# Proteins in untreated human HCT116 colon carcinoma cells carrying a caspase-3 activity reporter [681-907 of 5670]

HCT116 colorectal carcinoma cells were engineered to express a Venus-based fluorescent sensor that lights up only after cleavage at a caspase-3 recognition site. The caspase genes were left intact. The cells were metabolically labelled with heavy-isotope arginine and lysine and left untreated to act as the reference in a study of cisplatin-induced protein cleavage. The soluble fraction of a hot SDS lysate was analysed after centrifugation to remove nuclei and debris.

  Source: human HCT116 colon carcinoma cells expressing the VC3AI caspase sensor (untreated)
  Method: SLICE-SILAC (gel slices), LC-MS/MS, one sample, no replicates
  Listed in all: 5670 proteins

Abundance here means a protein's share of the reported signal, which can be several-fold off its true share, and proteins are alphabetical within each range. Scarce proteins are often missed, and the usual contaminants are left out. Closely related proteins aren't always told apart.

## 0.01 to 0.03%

| gene | protein |
| --- | --- |
| ACADM | Medium-chain specific acyl-CoA dehydrogenase, mitochondrial |
| ACIN1 | Apoptotic chromatin condensation inducer in the nucleus |
| ACO1 | Cytoplasmic aconitate hydratase |
| ACO2 | Aconitate hydratase, mitochondrial |
| ACOT7 | Cytosolic acyl coenzyme A thioester hydrolase |
| ACTR2 | Actin-related protein 2 |
| AFG3L2 | Mitochondrial inner membrane m-AAA protease component AFG3L2 |
| ALDH9A1 | 4-trimethylaminobutyraldehyde dehydrogenase |
| ALDOC | Fructose-bisphosphate aldolase C |
| AP1G1 | AP-1 complex subunit gamma-1 |
| AP3B1 | AP-3 complex subunit beta-1 |
| APEX1 | DNA repair nuclease/redox regulator APEX1 |
| APMAP | Adipocyte plasma membrane-associated protein |
| ARHGAP18 | Rho GTPase-activating protein 18 |
| ARPC2 | Actin-related protein 2/3 complex subunit 2 |
| ASPH | Aspartyl/asparaginyl beta-hydroxylase |
| ATL3 | Atlastin-3 |
| ATP5ME | ATP synthase F(0) complex subunit e, mitochondrial |
| ATP5MG | ATP synthase F(0) complex subunit g, mitochondrial |
| ATP5MK | ATP synthase F(0) complex subunit k, mitochondrial |
| ATP6V1B2 | V-type proton ATPase subunit B, brain isoform |
| BCAP31 | B-cell receptor-associated protein 31 |
| BOLA2 | BolA-like protein 2 |
| BOP1 | Ribosome biogenesis protein BOP1 |
| BUB3 | Mitotic checkpoint protein BUB3 |
| BZW1 | eIF5-mimic protein 2 |
| CAPG | Macrophage-capping protein |
| CARS1 | Cysteine--tRNA ligase, cytoplasmic |
| CAT | Catalase |
| CCDC47 | PAT complex subunit CCDC47 |
| CDC42 | Cell division control protein 42 homolog |
| CDK1 | Cyclin-dependent kinase 1 |
| CHORDC1 | Cysteine and histidine-rich domain-containing protein 1 |
| CLPB | Mitochondrial disaggregase |
| CLUH | Clustered mitochondria protein homolog |
| CMBL | Carboxymethylenebutenolidase homolog |
| CNOT1 | CCR4-NOT transcription complex subunit 1 |
| COPS4 | COP9 signalosome complex subunit 4 |
| CORO1C | Coronin-1C |
| COX4I1 | Cytochrome c oxidase subunit 4 isoform 1, mitochondrial |
| CTBP2 | C-terminal-binding protein 2 |
| CTSD | Cathepsin D |
| CUL4B | Cullin-4B |
| CYCS | Cytochrome c |
| DAD1 | Dolichyl-diphosphooligosaccharide--protein glycosyltransferase subunit DAD1 |
| DBI | Acyl-CoA-binding protein |
| DCTN1 | Dynactin subunit 1 |
| DDX18 | ATP-dependent RNA helicase DDX18 |
| DDX19A/DDX19B | ATP-dependent RNA helicase DDX19A |
| DDX46 | Probable ATP-dependent RNA helicase DDX46 |
| DDX47 | Probable ATP-dependent RNA helicase DDX47 |
| DIS3 | Exosome complex exonuclease RRP44 |
| DKC1 | H/ACA ribonucleoprotein complex subunit DKC1 |
| DLST | Dihydrolipoyllysine-residue succinyltransferase component of 2-oxoglutarate dehydrogenase complex, mitochondrial |
| DNAJC7 | DnaJ homolog subfamily C member 7 |
| DNM1L | Dynamin-1-like protein |
| DNM2 | Dynamin-2 |
| DUT | Deoxyuridine 5'-triphosphate nucleotidohydrolase, mitochondrial |
| ECPAS | Proteasome adapter and scaffold protein ECM29 |
| EIF1 | Eukaryotic translation initiation factor 1 |
| EIF2AK2 | Interferon-induced, double-stranded RNA-activated protein kinase |
| EIF3F | Eukaryotic translation initiation factor 3 subunit F |
| EIF3H | Eukaryotic translation initiation factor 3 subunit H |
| EIF5 | Eukaryotic translation initiation factor 5 |
| ELOC | Elongin-C |
| EMD | Emerin |
| EMG1 | Ribosomal RNA small subunit methyltransferase NEP1 |
| ERO1A | ERO1-like protein alpha |
| ESYT1 | Extended synaptotagmin-1 |
| ETF1 | Eukaryotic peptide chain release factor subunit 1 |
| ETFA | Electron transfer flavoprotein subunit alpha, mitochondrial |
| FAM120A | Constitutive coactivator of PPAR-gamma-like protein 1 |
| FAM3C | Protein FAM3C |
| FARSA | Phenylalanine--tRNA ligase alpha subunit |
| FBXO2 | F-box only protein 2 |
| FDPS | Farnesyl pyrophosphate synthase |
| FEN1 | Flap endonuclease 1 |
| FKBP3 | Peptidyl-prolyl cis-trans isomerase FKBP3 |
| FTH1 | Ferritin heavy chain |
| G3BP2 | Ras GTPase-activating protein-binding protein 2 |
| GDI1 | Rab GDP dissociation inhibitor alpha |
| GLG1 | Golgi apparatus protein 1 |
| GLOD4 | Glyoxalase domain-containing protein 4 |
| GRB2 | Growth factor receptor-bound protein 2 |
| GRPEL1 | GrpE protein homolog 1, mitochondrial |
| GSS | Glutathione synthetase |
| GTF2I | General transcription factor II-I |
| H0YC42 | Tumor protein D52 |
| HDAC2 | Histone deacetylase 2 |
| HDGF | Hepatoma-derived growth factor |
| HK1 | Hexokinase-1 |
| HNRNPDL | Heterogeneous nuclear ribonucleoprotein D-like |
| HPRT1 | Hypoxanthine-guanine phosphoribosyltransferase |
| IARS2 | Isoleucine--tRNA ligase, mitochondrial |
| IDH3A | Isocitrate dehydrogenase [NAD] subunit alpha, mitochondrial |
| IDI1 | Isopentenyl-diphosphate Delta-isomerase 1 |
| IGF2BP2 | Insulin-like growth factor 2 mRNA-binding protein 2 |
| IGF2BP3 | Insulin-like growth factor 2 mRNA-binding protein 3 |
| ITPRID2 | Protein ITPRID2 |
| KTN1 | Kinectin |
| LETM1 | Mitochondrial proton/calcium exchanger protein |
| LGALS3 | Galectin-3 |
| LUC7L2 | Putative RNA-binding protein Luc7-like 2 |
| LYAR | Cell growth-regulating nucleolar protein |
| MAGOHB | Protein mago nashi homolog 2 |
| MANF | Mesencephalic astrocyte-derived neurotrophic factor |
| MAPRE1 | Microtubule-associated protein RP/EB family member 1 |
| ME2 | NAD-dependent malic enzyme, mitochondrial |
| METAP2 | Methionine aminopeptidase 2 |
| MRTO4 | mRNA turnover protein 4 homolog |
| MTDH | Protein LYRIC |
| MTHFD1L | Monofunctional C1-tetrahydrofolate synthase, mitochondrial |
| MTHFD2 | Bifunctional methylenetetrahydrofolate dehydrogenase/cyclohydrolase, mitochondrial |
| MTPN | Myotrophin |
| MTREX | Exosome RNA helicase MTR4 |
| MYO6 | Unconventional myosin-VI |
| NAA50 | N-alpha-acetyltransferase 50 |
| NAXE | NAD(P)H-hydrate epimerase |
| NDUFS3 | NADH dehydrogenase [ubiquinone] iron-sulfur protein 3, mitochondrial |
| NFKB2 | Nuclear factor NF-kappa-B p100 subunit |
| NHERF1 | Na(+)/H(+) exchange regulatory cofactor NHE-RF1 |
| NIBAN2 | Protein Niban 2 |
| NOC2L | Nucleolar complex protein 2 homolog |
| NOMO1 | BOS complex subunit NOMO1 |
| NUDT21 | Cleavage and polyadenylation specificity factor subunit 5 |
| NUP155 | Nuclear pore complex protein Nup155 |
| NUP205 | Nuclear pore complex protein Nup205 |
| NUP210 | Nuclear pore membrane glycoprotein 210 |
| NUP98 | Nuclear pore complex protein Nup98-Nup96 |
| OGDH | 2-oxoglutarate dehydrogenase complex component E1 |
| OSBP | Oxysterol-binding protein 1 |
| PAPSS1 | Bifunctional 3'-phosphoadenosine 5'-phosphosulfate synthase 1 |
| PCBD1 | Pterin-4-alpha-carbinolamine dehydratase |
| PCBP1 | Poly(rC)-binding protein 1 |
| PDP1 | [Pyruvate dehydrogenase [acetyl-transferring]]-phosphatase 1, mitochondrial |
| PDS5A | Sister chromatid cohesion protein PDS5 homolog A |
| PES1 | Pescadillo homolog |
| PFKM | ATP-dependent 6-phosphofructokinase, muscle type |
| PFN2 | Profilin-2 |
| PGM2 | Phosphopentomutase |
| PNP | Purine nucleoside phosphorylase |
| PPAT | Amidophosphoribosyltransferase |
| PPID | Peptidyl-prolyl cis-trans isomerase D |
| PPL | Periplakin |
| PPM1G | Protein phosphatase 1G |
| PRKAR1A | cAMP-dependent protein kinase type I-alpha regulatory subunit |
| PRPF6 | Pre-mRNA-processing factor 6 |
| PRPS2 | Ribose-phosphate pyrophosphokinase 2 |
| PSMB2 | Proteasome subunit beta type-2 |
| PSMB3 | Proteasome subunit beta type-3 |
| PSMB6 | Proteasome subunit beta type-6 |
| PSMB7 | Proteasome subunit beta type-7 |
| PSMC6 | 26S proteasome regulatory subunit 10B |
| PSMD4 | 26S proteasome non-ATPase regulatory subunit 4 |
| PSMD8 | 26S proteasome non-ATPase regulatory subunit 8 |
| PTCD1 | Pentatricopeptide repeat-containing protein 1, mitochondrial |
| RAB14 | Ras-related protein Rab-14 |
| RAC1 | Ras-related C3 botulinum toxin substrate 1 |
| RALY | RNA-binding protein Raly |
| RBM25 | RNA-binding protein 25 |
| RBM28 | RNA-binding protein 28 |
| RBM39 | RNA-binding protein 39 |
| RBM8A | RNA-binding protein 8A |
| RCN1 | Reticulocalbin-1 |
| RDX | Radixin |
| RHOA | Transforming protein RhoA |
| RNPEP | Aminopeptidase B |
| RPL29 | Large ribosomal subunit protein eL29 |
| RPL36AL/RPL36A | Ribosomal protein eL42-like |
| RRP12 | RRP12-like protein |
| RTCB | RNA-splicing ligase RtcB homolog |
| RTN4 | Reticulon-4 |
| RTRAF | RNA transcription, translation and transport factor protein |
| SARNP | SAP domain-containing ribonucleoprotein |
| SBDS | Ribosome maturation protein SBDS |
| SEC61B | Protein transport protein Sec61 subunit beta |
| SEPTIN11 | Septin-11 |
| SEPTIN2 | Septin-2 |
| SF3A3 | Splicing factor 3A subunit 3 |
| SFXN1 | Sideroflexin-1 |
| SLC1A5 | Neutral amino acid transporter B(0) |
| SLC25A11 | Mitochondrial 2-oxoglutarate/malate carrier protein |
| SMARCA5 | SWI/SNF-related matrix-associated actin-dependent regulator of chromatin subfamily A member 5 |
| SMC1A | Structural maintenance of chromosomes protein 1A |
| SNRPF | Small nuclear ribonucleoprotein F |
| SNRPG/SNRPGP15 | Small nuclear ribonucleoprotein G |
| SORD | Sorbitol dehydrogenase |
| SPR | Sepiapterin reductase |
| SRP68 | Signal recognition particle subunit SRP68 |
| SRP9 | Signal recognition particle 9 kDa protein |
| SRPRB | Signal recognition particle receptor subunit beta |
| SRRM2 | Serine/arginine repetitive matrix protein 2 |
| SRRT | Serrate RNA effector molecule homolog |
| SRSF9 | Serine/arginine-rich splicing factor 9 |
| SSR4 | Translocon-associated protein subunit delta |
| TAGLN2 | Transgelin-2 |
| TBL3 | Transducin beta-like protein 3 |
| TES | Testin |
| TIMM44 | Mitochondrial import inner membrane translocase subunit TIM44 |
| TJP1 | Tight junction protein 1 |
| TMED10 | Transmembrane emp24 domain-containing protein 10 |
| TPRKB | EKC/KEOPS complex subunit TPRKB |
| TPT1 | Translationally-controlled tumor protein |
| TRIM72 | Tripartite motif-containing protein 72 |
| TRIP6 | Thyroid receptor-interacting protein 6 |
| TSN | Translin |
| TUBA4A | Tubulin alpha-4A chain |
| TWF1 | Twinfilin-1 |
| U2AF1/U2AF1L4 | Splicing factor U2AF 35 kDa subunit |
| UBA6 | Ubiquitin-like modifier-activating enzyme 6 |
| UBE2D2/UBE2D3 | Ubiquitin-conjugating enzyme E2 D2 |
| UBE2V1 | Ubiquitin-conjugating enzyme E2 variant 1 |
| UGGT1 | UDP-glucose:glycoprotein glucosyltransferase 1 |
| UMPS | Uridine 5'-monophosphate synthase |
| UQCRFS1 | Cytochrome b-c1 complex subunit Rieske, mitochondrial |
| USP14 | Ubiquitin carboxyl-terminal hydrolase 14 |
| USP39 | Ubiquitin carboxyl-terminal hydrolase 39 |
| USP7 | Ubiquitin carboxyl-terminal hydrolase 7 |
| USP9X/USP9Y | Ubiquitin carboxyl-terminal hydrolase 9X |
| VAPA | Vesicle-associated membrane protein-associated protein A |
| VAT1 | Synaptic vesicle membrane protein VAT-1 homolog |
| WARS1 | Tryptophan--tRNA ligase, cytoplasmic |
| WDR3 | WD repeat-containing protein 3 |
| WDR36 | WD repeat-containing protein 36 |
| XPNPEP1 | Xaa-Pro aminopeptidase 1 |
| XPO5 | Exportin-5 |
| XRN2 | 5'-3' exoribonuclease 2 |